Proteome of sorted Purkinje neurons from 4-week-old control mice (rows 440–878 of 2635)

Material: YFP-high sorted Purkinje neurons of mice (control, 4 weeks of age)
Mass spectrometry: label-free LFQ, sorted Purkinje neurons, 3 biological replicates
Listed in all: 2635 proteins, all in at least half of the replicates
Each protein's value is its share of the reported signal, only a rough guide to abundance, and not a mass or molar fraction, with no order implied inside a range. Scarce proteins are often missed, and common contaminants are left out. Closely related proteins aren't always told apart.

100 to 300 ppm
AP2-associated protein kinase 1 (Aak1) [Q3UHJ0]
Alanine--tRNA ligase, cytoplasmic (Aars1) [Q8BGQ7]
Lysophosphatidylserine lipase ABHD12 (Abhd12) [Q99LR1]
Abl interactor 1 (Abi1) [Q8CBW3]
Isobutyryl-CoA dehydrogenase, mitochondrial (Acad8) [Q9D7B6]
Complex I assembly factor ACAD9, mitochondrial (Acad9) [Q8JZN5]
Short/branched chain specific acyl-CoA dehydrogenase, mitochondrial (Acadsb) [Q9DBL1]
ATP-citrate synthase (Acly) [Q91V92]
Acyl-coenzyme A thioesterase 13 (Acot13) [Q9CQR4]
Long-chain-fatty-acid--CoA ligase ACSBG1 (Acsbg1) [Q99PU5]
Long-chain-fatty-acid--CoA ligase 6 (Acsl6) [Q91WC3]
Alpha-actinin-4 (Actn4) [P57780]
Alpha-centractin (Actr1a) [P61164]
Actin-related protein 2 (Actr2) [P61161]
Actin-related protein 3 (Actr3) [Q99JY9]
Gamma-adducin (Add3) [Q9QYB5]
Alcohol dehydrogenase class-3 (Adh5) [P28474]
Mitochondrial inner membrane m-AAA protease component AFG3L2 (Afg3l2) [Q8JZQ2]
AHNAK nucleoprotein 2 (Ahnak2) [Q3URZ6]
Adenylate kinase 2, mitochondrial (Ak2) [Q9WTP6]
Adenylate kinase 4, mitochondrial (Ak4) [Q9WUR9]
A-kinase anchor protein 12 (Akap12) [Q9WTQ5]
Aldo-keto reductase family 1 member A1 (Akr1a1) [Q9JII6]
Aldo-keto reductase family 1 member B1 (Akr1b1) [P45376]
Albumin (Alb) [P07724]
Delta-1-pyrroline-5-carboxylate synthase (Aldh18a1) [Q9Z110]
Cytosolic 10-formyltetrahydrofolate dehydrogenase (Aldh1l1) [Q8R0Y6]
Aldehyde dehydrogenase, mitochondrial (Aldh2) [P47738]
Methylmalonate-semialdehyde/malonate-semialdehyde dehydrogenase [acylating], mitochondrial (Aldh6a1) [Q9EQ20]
Annexin A7 (Anxa7) [Q07076]
AP-1 complex subunit beta-1 (Ap1b1) [O35643]
AP-2 complex subunit alpha-1 (Ap2a1) [P17426]
AP-2 complex subunit beta (Ap2b1) [Q9DBG3]
Adipocyte plasma membrane-associated protein (Apmap) [Q9D7N9]
MICOS complex subunit Mic26 (Apoo) [Q9DCZ4]
Amyloid-beta precursor protein (App) [P12023]
ADP-ribosylation factor 1 (Arf1/Arf3) [P84078]
ADP-ribosylation factor GTPase-activating protein 1 (Arfgap1) [Q9EPJ9]
Rho guanine nucleotide exchange factor 33 (Arhgef33) [Q8BW86]
Actin-related protein 2/3 complex subunit 1A (Arpc1a) [Q9R0Q6]
Actin-related protein 2/3 complex subunit 2 (Arpc2) [Q9CVB6]
Actin-related protein 2/3 complex subunit 4 (Arpc4) [P59999]
Actin-related protein 2/3 complex subunit 5-like protein (Arpc5l) [Q9D898]
Aspartyl/asparaginyl beta-hydroxylase (Asph) [Q8BSY0]
Isoaspartyl peptidase/L-asparaginase (Asrgl1) [Q8C0M9]
Atlastin-2 (Atl2) [Q6PA06]
Plasma membrane calcium-transporting ATPase 1 (Atp2b1) [G5E829]
Plasma membrane calcium-transporting ATPase 4 (Atp2b4) [Q6Q477]
V-type proton ATPase subunit d 1 (Atp6v0d1) [P51863]
V-type proton ATPase subunit C 1 (Atp6v1c1) [Q9Z1G3]
V-type proton ATPase subunit F (Atp6v1f) [Q9D1K2]
V-type proton ATPase subunit G 1 (Atp6v1g1) [Q9CR51]
B-cell receptor-associated protein 31 (Bcap31) [Q61335]
Breast carcinoma-amplified sequence 1 homolog (Bcas1) [Q80YN3]
2-oxoisovalerate dehydrogenase subunit alpha, mitochondrial (Bckdha) [P50136]
3'(2'),5'-bisphosphate nucleotidase 1 (Bpnt1) [A0A1B0GRV0]
Basigin (Bsg) [P18572]
Complement component 1 Q subcomponent-binding protein, mitochondrial (C1qbp) [O35658]
Carbonic anhydrase 2 (Ca2) [P00920]
Voltage-dependent calcium channel subunit alpha-2/delta-2 (Cacna2d2) [Q6PHS9]
Voltage-dependent L-type calcium channel subunit beta-4 (Cacnb4) [Q8R0S4]
Calcium-dependent secretion activator 1 (Cadps) [Q80TJ1]
Calumenin (Calu) [O35887]
Calcium/calmodulin-dependent protein kinase type IV (Camk4) [P08414]
Adenylyl cyclase-associated protein 1 (Cap1) [P40124]
Adenylyl cyclase-associated protein 2 (Cap2) [Q9CYT6]
F-actin-capping protein subunit alpha-2 (Capza2) [P47754]
F-actin-capping protein subunit beta (Capzb) [P47757]
Catalase (Cat) [P24270]
Carbonyl reductase [NADPH] 1 (Cbr1) [P48758]
PAT complex subunit CCDC47 (Ccdc47) [Q9D024]
T-complex protein 1 subunit beta (Cct2) [P80314]
T-complex protein 1 subunit gamma (Cct3) [P80318]
T-complex protein 1 subunit delta (Cct4) [P80315]
T-complex protein 1 subunit epsilon (Cct5) [P80316]
T-complex protein 1 subunit zeta (Cct6a) [P80317]
T-complex protein 1 subunit eta (Cct7) [P80313]
T-complex protein 1 subunit theta (Cct8) [P42932]
Cell division control protein 42 homolog (Cdc42) [P60766]
Cdc42 effector protein 4 (Cdc42ep4) [Q9JM96]
Cofilin-2 (Cfl2) [P45591]
MICOS complex subunit Mic25 (Chchd6) [Q91VN4]
Secretogranin-1 (Chgb) [P16014]
Charged multivesicular body protein 4b (Chmp4b) [Q9D8B3]
Chimaerin (Chn2) [Q3V2R3]
CAP-Gly domain-containing linker protein 1 (Clip1) [Q922J3]
Calsyntenin-3 (Clstn3) [Q99JH7]
Citramalyl-CoA lyase, mitochondrial (Clybl) [Q8R4N0]
UMP-CMP kinase (Cmpk1) [Q9DBP5]
Cytosolic non-specific dipeptidase (Cndp2) [Q9D1A2]
Contactin-associated protein 1 (Cntnap1) [O54991]
Collagen alpha-1(I) chain (Col1a1) [P11087]
Coatomer subunit alpha (Copa) [Q8CIE6]
COP9 signalosome complex subunit 5 (Cops5) [O35864]
Coronin-1B (Coro1b) [Q9WUM3]
Coronin-2B (Coro2b) [Q8BH44]
Carboxypeptidase E (Cpe) [Q00493]
Complexin-1 (Cplx1) [P63040]
Casein kinase II subunit alpha (Csnk2a1) [Q60737]
Cystatin-C (Cst3) [P21460]
C-terminal-binding protein 1 (Ctbp1) [O88712]
Catenin beta-1 (Ctnnb1) [Q02248]
Src substrate cortactin (Cttn) [Q60598]
Cytochrome b5 type B (Cyb5b) [Q9CQX2]
NADH-cytochrome b5 reductase 3 (Cyb5r3) [Q9DCN2]
Cytoplasmic FMR1-interacting protein 2 (Cyfip2) [Q5SQX6]
CYFIP-related Rac1 interactor B (Cyrib) [Q921M7]
Aspartate--tRNA ligase, cytoplasmic (Dars1) [Q922B2]
Drebrin (Dbn1) [Q9QXS6]
Dynactin subunit 1 (Dctn1) [O08788]
Dynactin subunit 2 (Dctn2) [Q99KJ8]
N(G),N(G)-dimethylarginine dimethylaminohydrolase 1 (Ddah1) [Q9CWS0]
Dolichyl-diphosphooligosaccharide--protein glycosyltransferase 48 kDa subunit (Ddost) [O54734]
ATP-dependent RNA helicase DDX3X (Ddx3x) [Q62167]
Probable ATP-dependent RNA helicase DDX5 (Ddx5) [Q61656]
Disks large homolog 1 (Dlg1) [Q811D0]
DmX-like protein 2 (Dmxl2) [Q8BPN8]
DnaJ homolog subfamily A member 2 (Dnaja2) [Q9QYJ0]
DnaJ homolog subfamily A member 3, mitochondrial (Dnaja3) [Q99M87]
DnaJ heat shock protein family (Hsp40) member C13 (Dnajc13) [G3X922]
Dynamin-3 (Dnm3) [Q8BZ98]
A-type potassium channel modulatory protein DPP6 (Dpp6) [Q9Z218]
Destrin (Dstn) [Q9R0P5]
Cytoplasmic dynein 1 intermediate chain 1 (Dync1i1) [O88485]
Enoyl-CoA delta isomerase 1, mitochondrial (Eci1) [P42125]
Elongation factor 1-delta (Eef1d) [P57776]
Eukaryotic initiation factor 4A-I (Eif4a1) [P60843]
Eukaryotic initiation factor 4A-III (Eif4a3) [Q91VC3]
Eukaryotic translation initiation factor 4H (Eif4h) [Q9WUK2]
ER membrane protein complex subunit 1 (Emc1) [Q8C7X2]
ER membrane protein complex subunit 2 (Emc2) [Q9CRD2]
ER membrane protein complex subunit 8 (Emc8) [O70378]
Band 4.1-like protein 1 (Epb41l1) [Q9Z2H5]
Endoplasmic reticulum-Golgi intermediate compartment protein 1 (Ergic1) [Q9DC16]
Erlin-2 (Erlin2) [Q8BFZ9]
S-formylglutathione hydrolase (Esd) [Q9R0P3]
Fatty acid-binding protein, heart (Fabp3) [P11404]
Oxaloacetate tautomerase Fahd2a, mitochondrial (Fahd2a) [Q3TC72]
Protein FAM162A (Fam162a) [Q9D6U8]
Ferrochelatase, mitochondrial (Fech) [P22315]
Peptidyl-prolyl cis-trans isomerase FKBP1A (Fkbp1a) [P26883]
Peptidyl-prolyl cis-trans isomerase FKBP4 (Fkbp4) [P30416]
Fascin (Fscn1) [Q61553]
Ferritin heavy chain (Fth1) [P09528]
Growth arrest-specific protein 7 (Gas7) [Q60780]
Ganglioside-induced differentiation-associated protein 1-like 1 (Gdap1l1) [Q8VE33]
Glial fibrillary acidic protein (Gfap) [P03995]
Glycerol kinase (Gk) [Q64516]
Lactoylglutathione lyase (Glo1) [Q9CPU0]
Glyoxalase domain-containing protein 4 (Glod4) [Q9CPV4]
Glutaredoxin-related protein 5, mitochondrial (Glrx5) [Q80Y14]
Gm20425 [E9Q035]
Guanine nucleotide-binding protein G(i) subunit alpha-1 (Gnai1) [B2RSH2]
Guanine nucleotide-binding protein G(I)/G(S)/G(O) subunit gamma-12 (Gng12) [Q9DAS9]
Guanine nucleotide-binding protein G(I)/G(S)/G(O) subunit gamma-2 (Gng2) [P63213]
Guanine nucleotide-binding protein G(I)/G(S)/G(O) subunit gamma-3 (Gng3) [P63216]
Golgi integral membrane protein 4 (Golim4) [Q8BXA1]
Protein GOLM2 (Golm2) [Q6P2L7]
Glycerol-3-phosphate dehydrogenase [NAD(+)], cytoplasmic (Gpd1) [P13707]
Neuronal membrane glycoprotein M6-a (Gpm6a) [P35802]
G protein-regulated inducer of neurite outgrowth 1 (Gprin1) [Q3UNH4]
Glutamate receptor ionotropic, delta-2 (Grid2) [Q61625]
Metabotropic glutamate receptor 1 (Grm1) [P97772]
GrpE protein homolog 1, mitochondrial (Grpel1) [Q99LP6]
Gelsolin (Gsn) [P13020]
Histone H1.0 (H1-0) [P10922]
Histone H1.5 (H1-5) [P43276]
Histone H2A.V (H2az2/H2az1) [Q3THW5]
Hydroxyacylglutathione hydrolase, mitochondrial (Hagh) [Q99KB8]
Hepatic and glial cell adhesion molecule (Hepacam) [Q640R3]
Adenosine 5'-monophosphoramidase HINT2 (Hint2) [Q9D0S9]
Hydroxymethylglutaryl-CoA lyase, mitochondrial (Hmgcl) [P38060]
Heterogeneous nuclear ribonucleoprotein A0 (Hnrnpa0) [Q9CX86]
Heterogeneous nuclear ribonucleoprotein A1 (Hnrnpa1) [P49312]
Heterogeneous nuclear ribonucleoprotein H2 (Hnrnph2) [P70333]
Heterogeneous nuclear ribonucleoprotein K (Hnrnpk) [P61979]
Heterogeneous nuclear ribonucleoprotein M (Hnrnpm) [Q9D0E1]
Heterogeneous nuclear ribonucleoprotein U-like protein 2 (Hnrnpul2) [Q00PI9]
Heterochromatin protein 1-binding protein 3 (Hp1bp3) [Q3TEA8]
3-hydroxyacyl-CoA dehydrogenase type-2 (Hsd17b10) [O08756]
Peroxisomal multifunctional enzyme type 2 (Hsd17b4) [P51660]
Heat shock 70 kDa protein 12A (Hspa12a) [Q8K0U4]
Heat shock protein 105 kDa (Hsph1) [Q61699]
Isoleucine--tRNA ligase, mitochondrial (Iars2) [Q8BIJ6]
Isocitrate dehydrogenase [NADP] cytoplasmic (Idh1) [O88844]
Insulin-like growth factor 2 (Igf2) [P09535]
Insulin-like growth factor-binding protein 2 (Igfbp2) [P47877]
Immunoglobulin superfamily member 8 (Igsf8) [Q8R366]
Inositol monophosphatase 1 (Impa1) [O55023]
Inositol polyphosphate-4-phosphatase type I A (Inpp4a) [Q9EPW0]
Inositol polyphosphate-5-phosphatase A (Inpp5a) [Q7TNC9]
IQ motif and SEC7 domain-containing protein 1 (Iqsec1) [Q8R0S2]
Isovaleryl-CoA dehydrogenase, mitochondrial (Ivd) [Q9JHI5]
Voltage-gated potassium channel KCNC3 (Kcnc3) [Q63959]
BTB/POZ domain-containing protein KCTD12 (Kctd12) [Q6WVG3]
Kinesin light chain 1 (Klc1) [O88447]
Kinesin light chain 2 (Klc2) [O88448]
Importin subunit beta-1 (Kpnb1) [P70168]
GTPase KRas (Kras) [P32883]
L-lactate dehydrogenase A chain (Ldha) [P06151]
Protein lin-7 homolog A (Lin7a) [Q8JZS0]
Vesicular integral-membrane protein VIP36 (Lman2) [Q9DBH5]
Prelamin-A/C (Lmna) [P48678]
Lamin-B2 (Lmnb2) [P21619]
Alpha-2-macroglobulin receptor-associated protein (Lrpap1) [P55302]
Leucine-rich PPR motif-containing protein, mitochondrial (Lrpprc) [Q6PB66]
Mesencephalic astrocyte-derived neurotrophic factor (Manf) [Q9CXI5]
Dual specificity mitogen-activated protein kinase kinase 1 (Map2k1) [P31938]
Microtubule-associated protein 4 (Map4) [P27546]
Mitogen-activated protein kinase 1 (Mapk1) [P63085]
Microtubule-associated protein RP/EB family member 2 (Mapre2) [Q8R001]
MARCKS-related protein (Marcksl1) [P28667]
Matrin-3 (Matr3) [Q8K310]
Methylcrotonoyl-CoA carboxylase subunit alpha, mitochondrial (Mccc1) [Q99MR8]
Methylcrotonoyl-CoA carboxylase beta chain, mitochondrial (Mccc2) [Q3ULD5]
Enoyl-[acyl-carrier-protein] reductase, mitochondrial (Mecr) [Q9DCS3]
Transport and Golgi organization protein 1 homolog (Mia3) [Q8BI84]
MICOS complex subunit Mic10 (Micos10) [Q7TNS2]
MICOS complex subunit MIC13 (Micos13) [Q8R404]
Myelin-associated oligodendrocyte basic protein (Mobp) [Q9D2P8]
Myosin phosphatase Rho-interacting protein (Mprip) [Q5SWZ5]
3-mercaptopyruvate sulfurtransferase (Mpst) [Q99J99]
Large ribosomal subunit protein bL12m (Mrpl12) [Q9DB15]
Moesin (Msn) [P26041]
Mitochondrial carrier homolog 2 (Mtch2) [Q791V5]
Myeloid-derived growth factor (Mydgf) [Q9CPT4]
Myosin-11 (Myh11) [O08638]
Myosin regulatory light chain 12B (Myl12b) [Q3THE2]
Unconventional myosin-XVIIIa (Myo18a) [Q9JMH9]
Nucleosome assembly protein 1-like 4 (Nap1l4) [Q78ZA7]
Alpha-soluble NSF attachment protein (Napa) [Q9DB05]
Neurobeachin (Nbea) [Q9EPN1]
NADH dehydrogenase [ubiquinone] 1 alpha subcomplex subunit 3 (Ndufa3) [Q9CQ91]
NADH dehydrogenase [ubiquinone] 1 beta subcomplex subunit 1 (Ndufb1) [P0DN34]
NADH dehydrogenase [ubiquinone] 1 beta subcomplex subunit 7 (Ndufb7) [Q9CR61]
NADH dehydrogenase [ubiquinone] 1 beta subcomplex subunit 8, mitochondrial (Ndufb8) [Q9D6J5]
NADH dehydrogenase [ubiquinone] iron-sulfur protein 7, mitochondrial (Ndufs7) [Q9DC70]
Neurofascin (Nfasc) [E9Q171]
Cysteine desulfurase (Nfs1) [Q9Z1J3]
Na(+)/H(+) exchange regulatory cofactor NHE-RF1 (Nherf1) [P70441]
Protein NipSnap homolog 2 (Nipsnap2) [O55126]
Puromycin-sensitive aminopeptidase (Npepps) [Q11011]
Neuronal pentraxin-1 (Nptx1) [Q62443]
Neuronal vesicle trafficking-associated protein 1 (Nsg1) [Q62092]
Ornithine aminotransferase, mitochondrial (Oat) [P29758]
OCIA domain-containing protein 2 (Ociad2) [Q9D8W7]
Ubiquitin thioesterase OTUB1 (Otub1) [Q7TQI3]
Oxidation resistance protein 1 (Oxr1) [Q4KMM3]
Polyadenylate-binding protein 1 (Pabpc1) [P29341]
Platelet-activating factor acetylhydrolase IB subunit beta (Pafah1b1) [P63005]
Platelet-activating factor acetylhydrolase IB subunit alpha2 (Pafah1b2) [Q61206]
Serine/threonine-protein kinase PAK 1 (Pak1) [O88643]
Paralemmin-1 (Palm) [Q9Z0P4]
Poly(rC)-binding protein 1 (Pcbp1) [P60335]
Propionyl-CoA carboxylase alpha chain, mitochondrial (Pcca) [Q91ZA3]
Purkinje cell protein 2 (Pcp2) [P12660]
Calmodulin regulator protein PCP4 (Pcp4) [P63054]
ProSAAS (Pcsk1n) [Q9QXV0]
Prenylcysteine oxidase 1-like (Pcyox1l) [Q8C7K6]
Programmed cell death 6-interacting protein (Pdcd6ip) [Q9WU78]
Pyridoxal kinase (Pdxk) [Q8K183]
Chronophin (Pdxp) [P60487]
ATP-dependent 6-phosphofructokinase, platelet type (Pfkp) [Q9WUA3]
Profilin-1 (Pfn1) [P62962]
Profilin-2 (Pfn2) [Q9JJV2]
Phosphoglucomutase-1 (Pgm1) [Q9D0F9]
D-3-phosphoglycerate dehydrogenase (Phgdh) [Q61753]
Phytanoyl-CoA hydroxylase-interacting protein (Phyhip) [Q8K0S0]
Phosphatidylinositol 4-phosphate 5-kinase type-1 gamma (Pip5k1c) [O70161]
Phosphatidylinositol transfer protein alpha isoform (Pitpna) [P53810]
Membrane-associated phosphatidylinositol transfer protein 1 (Pitpnm1) [O35954]
Presequence protease, mitochondrial (Pitrm1) [Q8K411]
Plectin (Plec) [Q9QXS1]
Mitochondrial-processing peptidase subunit alpha (Pmpca) [Q9DC61]
Inorganic pyrophosphatase 2, mitochondrial (Ppa2) [Q91VM9]
Liprin-alpha-3 (Ppfia3) [P60469]
Peptidyl-prolyl cis-trans isomerase B (Ppib) [P24369]
Peptidyl-prolyl cis-trans isomerase F, mitochondrial (Ppif) [Q99KR7]
Serine/threonine-protein phosphatase 2A catalytic subunit alpha isoform (Ppp2ca) [P63330]
Calcineurin subunit B type 1 (Ppp3r1) [Q63810]
Palmitoyl-protein thioesterase 1 (Ppt1) [O88531]
Peroxiredoxin-4 (Prdx4) [O08807]
Peroxiredoxin-6 (Prdx6) [O08709]
cAMP-dependent protein kinase type II-alpha regulatory subunit (Prkar2a) [P12367]
Protein kinase C beta type (Prkcb) [P68404]
Prosaposin (Psap) [Q61207]
Phosphoserine aminotransferase (Psat1) [Q99K85]
Proteasome subunit alpha type-1 (Psma1) [Q9R1P4]
Proteasome subunit alpha type-2 (Psma2) [P49722]
Proteasome subunit alpha type-5 (Psma5) [Q9Z2U1]
Proteasome subunit alpha type-6 (Psma6) [Q9QUM9]
Proteasome subunit alpha type-7 (Psma7) [Q9Z2U0]
26S proteasome regulatory subunit 4 (Psmc1) [P62192]
26S proteasome regulatory subunit 8 (Psmc5) [P62196]
Pyrroline-5-carboxylate reductase 2 (Pycr2) [Q922Q4]
Glycogen phosphorylase, brain form (Pygb) [Q8CI94]
Ras-related protein Rab-10 (Rab10) [P61027]
Rab11 family-interacting protein 5 (Rab11fip5) [Q8R361]
Ras-related protein Rab-14 (Rab14) [Q91V41]
Ras-related protein Rab-2A (Rab2a) [P53994]
Ras-related protein Rab-3C (Rab3c) [P62823]
Ras-related protein Rab-3D (Rab3d) [P35276]
Ras-related protein Rab-5C (Rab5c) [P35278]
Ras-related protein Rab-6A (Rab6a) [P35279]
Ras-related protein Rab-7a (Rab7a) [P51150]
Ras-related C3 botulinum toxin substrate 1 (Rac1) [P63001]
Small ribosomal subunit protein RACK1 (Rack1) [P68040]
Ras-related protein Ral-A (Rala) [P63321]
GTP-binding nuclear protein Ran (Ran) [P62827]
Ras-related protein Rap-1A (Rap1a) [P62835]
Transforming protein RhoA (Rhoa/Rhoc) [Q9QUI0]
Regulating synaptic membrane exocytosis protein 1 (Rims1) [Q99NE5]
Regulator of microtubule dynamics protein 3 (Rmdn3) [Q3UJU9]
Rho-associated protein kinase 2 (Rock2) [P70336]
Large ribosomal subunit protein uL11 (Rpl12) [P35979]
Large ribosomal subunit protein uL13 (Rpl13a) [P19253]
Large ribosomal subunit protein eL15 (Rpl15) [Q9CZM2]
Large ribosomal subunit protein uL14 (Rpl23) [P62830]
Large ribosomal subunit protein eL24 (Rpl24) [Q8BP67]
Large ribosomal subunit protein eL29 (Rpl29) [P47915]
Large ribosomal subunit protein eL30 (Rpl30) [P62889]
Large ribosomal subunit protein eL31 (Rpl31) [P62900]
Large ribosomal subunit protein eL34 (Rpl34) [Q9D1R9]
Large ribosomal subunit protein eL33 (Rpl35a) [O55142]
Large ribosomal subunit protein eL36 (Rpl36) [P47964]
Large ribosomal subunit protein eL43 (Rpl37a) [P61514]
Large ribosomal subunit protein uL6 (Rpl9) [P51410]
Large ribosomal subunit protein uL10 (Rplp0) [P14869]
Large ribosomal subunit protein P1 (Rplp1) [P47955]
Large ribosomal subunit protein P2 (Rplp2) [P99027]
Dolichyl-diphosphooligosaccharide--protein glycosyltransferase subunit 2 (Rpn2) [Q9DBG6]
Small ribosomal subunit protein eS10 (Rps10) [P63325]
Small ribosomal subunit protein eS12 (Rps12) [P63323]
Small ribosomal subunit protein uS15 (Rps13) [P62301]
Small ribosomal subunit protein uS11 (Rps14) [P62264]
Small ribosomal subunit protein eS17 (Rps17) [P63276]
Small ribosomal subunit protein uS5 (Rps2) [P25444]
Small ribosomal subunit protein uS10 (Rps20) [P60867]
Small ribosomal subunit protein eS21 (Rps21) [Q9CQR2]
Small ribosomal subunit protein uS12 (Rps23) [P62267]
Small ribosomal subunit protein eS24 (Rps24) [P62849]
Small ribosomal subunit protein eS25 (Rps25) [P62852]
Small ribosomal subunit protein eS26 (Rps26) [P62855]
Small ribosomal subunit protein eS27 (Rps27/Rps27l) [Q6ZWU9]
Small ribosomal subunit protein eS28 (Rps28) [P62858]
Small ribosomal subunit protein uS14 (Rps29) [P62274]
Small ribosomal subunit protein uS7 (Rps5) [P97461]
Reticulon-4 (Rtn4) [Q99P72]
Protein RUFY3 (Rufy3) [Q9D394]
Sorting and assembly machinery component 50 homolog (Samm50) [Q8BGH2]
Sterol carrier protein 2 (Scp2) [P32020]
45 kDa calcium-binding protein (Sdf4) [Q61112]
Vesicle-trafficking protein SEC22b (Sec22b) [O08547]
Septin-2 (Septin2) [P42208]
Septin-6 (Septin6) [Q9R1T4]
Seizure 6-like protein 2 (Sez6l2) [Q4V9Z5]
Sideroflexin-1 (Sfxn1) [Q99JR1]
Sideroflexin-5 (Sfxn5) [Q925N0]
SH3 and multiple ankyrin repeat domains protein 1 (Shank1) [D3YZU1]
Solute carrier family 12 member 2 (Slc12a2) [P55012]
Excitatory amino acid transporter 4 (Slc1a6) [O35544]
Mitochondrial adenyl nucleotide antiporter SLC25A25 (Slc25a25) [A2ASZ8]
Sodium/calcium exchanger 2 (Slc8a2) [Q8K596]
Spectrin beta chain, erythrocytic (Sptb) [P15508]
SLIT-ROBO Rho GTPase-activating protein 2 (Srgap2) [Q91Z67]
Single-stranded DNA-binding protein, mitochondrial (Ssbp1) [Q9CYR0]
Hsc70-interacting protein (St13) [Q99L47]
Signal transducing adapter molecule 1 (Stam) [P70297]
Stromal interaction molecule 1 (Stim1) [P70302]
Stathmin (Stmn1) [P54227]
Stomatin-like protein 2, mitochondrial (Stoml2) [Q99JB2]
Synaptic vesicle glycoprotein 2B (Sv2b) [Q8BG39]
Nesprin-2 (Syne2) [Q6ZWQ0]
Synaptojanin-1 (Synj1) [Q8CHC4]
Synaptotagmin-12 (Syt12) [Q920N7]
Synaptotagmin-7 (Syt7) [Q9R0N7]
T-complex protein 1 subunit alpha (Tcp1) [P11983]
Mitochondrial import inner membrane translocase subunit Tim10 (Timm10) [P62073]
Mitochondrial import inner membrane translocase subunit Tim13 (Timm13) [P62075]
Mitochondrial import inner membrane translocase subunit TIM44 (Timm44) [O35857]
Mitochondrial import inner membrane translocase subunit Tim8 A (Timm8a1) [Q9WVA2]
Mitochondrial import inner membrane translocase subunit Tim9 (Timm9) [Q9WV98]
Talin-1 (Tln1) [P26039]
Transmembrane emp24 domain-containing protein 4 (Tmed4) [Q8R1V4]
Transmembrane emp24 domain-containing protein 7 (Tmed7) [E9Q7G1]
Transmembrane emp24 domain-containing protein 9 (Tmed9) [Q99KF1]
Tropomodulin-2 (Tmod2) [Q9JKK7]
Thymosin beta-4 (Tmsb4x) [P20065]
Mitochondrial import receptor subunit TOM70 (Tomm70) [Q9CZW5]
Tubulin polymerization-promoting protein family member 3 (Tppp3) [Q9CRB6]
Heat shock protein 75 kDa, mitochondrial (Trap1) [Q9CQN1]
Elongation factor Ts, mitochondrial (Tsfm) [Q9CZR8]
Titin (Ttn) [A2ASS6]
Tubulin alpha-8 chain (Tuba8) [Q9JJZ2]
Ubiquitin-conjugating enzyme E2 N (Ube2n) [P61089]
Ubiquitin-conjugating enzyme E2 variant 1 (Ube2v1) [Q9CZY3]
UDP-glucose:glycoprotein glucosyltransferase 1 (Uggt1) [Q6P5E4]
Cytochrome b-c1 complex subunit 10 (Uqcr11) [Q9CPX8]
Ubiquitin carboxyl-terminal hydrolase 5 (Usp5) [P56399]
Vesicle-associated membrane protein-associated protein A (Vapa) [Q9WV55]
Vesicle-associated membrane protein-associated protein B (Vapb) [Q9QY76]
Synaptic vesicle membrane protein VAT-1 homolog-like (Vat1l) [Q80TB8]
Visinin-like protein 1 (Vsnl1) [P62761]
WD repeat-containing protein 7 (Wdr7) [Q920I9]
Xaa-Pro aminopeptidase 1 (Xpnpep1) [Q6P1B1]
Zyxin (Zyx) [Q62523]

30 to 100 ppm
Adenosylhomocysteinase (Ahcy) [P50247]
Rho guanine nucleotide exchange factor 7 (Arhgef7) [Q9ES28]
ATP synthase F(0) complex subunit k, mitochondrial (Atp5mk) [Q78IK2]
Cysteine and glycine-rich protein 1 (Csrp1) [P97315]
Dynein light chain roadblock-type 1 (Dynlrb1) [P62627]
EH domain-binding protein 1 (Ehbp1) [Q69ZW3]
Oxaloacetate tautomerase FAHD1, mitochondrial (Fahd1) [Q8R0F8]
Glucose-6-phosphate 1-dehydrogenase X (G6pdx) [Q00612]
Galactose-3-O-sulfotransferase 3 (Gal3st3) [P61315]
Glutathione reductase, mitochondrial (Gsr) [P47791]
Hydroxysteroid dehydrogenase-like protein 2 (Hsdl2) [Q2TPA8]
Core histone macro-H2A.2 (Macroh2a2) [Q8CCK0]
Nucleoside diphosphate kinase A (Nme1) [P15532]
Non-POU domain-containing octamer-binding protein (Nono) [Q99K48]
Nucleophosmin (Npm1) [Q61937]
5'-nucleotidase domain-containing protein 3 (Nt5dc3) [Q3UHB1]
Serine/threonine-protein phosphatase PGAM5, mitochondrial (Pgam5) [Q8BX10]
Glycerol-3-phosphate phosphatase (Pgp) [Q8CHP8]
Membrane-associated progesterone receptor component 1 (Pgrmc1) [O55022]
Serine/threonine-protein phosphatase 5 (Ppp5c) [Q60676]
Protein phosphatase PTC7 homolog (Pptc7) [Q6NVE9]
Proteasome subunit beta type-6 (Psmb6) [Q60692]
26S proteasome regulatory subunit 7 (Psmc2) [P46471]
Ras-related protein Rab-1B (Rab1b) [Q9D1G1]
2-iminobutanoate/2-iminopropanoate deaminase (Rida) [P52760]
Small ribosomal subunit protein uS19 (Rps15) [P62843]
Ribosomal protein S6 kinase alpha-5 (Rps6ka5) [Q8C050]
Histone-lysine N-methyltransferase SETD7 (Setd7) [Q8VHL1]
SH3-containing GRB2-like protein 3-interacting protein 1 (Sgip1) [Q8VD37]
SH3 and multiple ankyrin repeat domains protein 2 (Shank2) [Q80Z38]
Tyrosine-protein phosphatase non-receptor type substrate 1 (Sirpa) [P97797]
Sorting nexin-3 (Snx3) [O70492]
Transaldolase (Taldo1) [Q93092]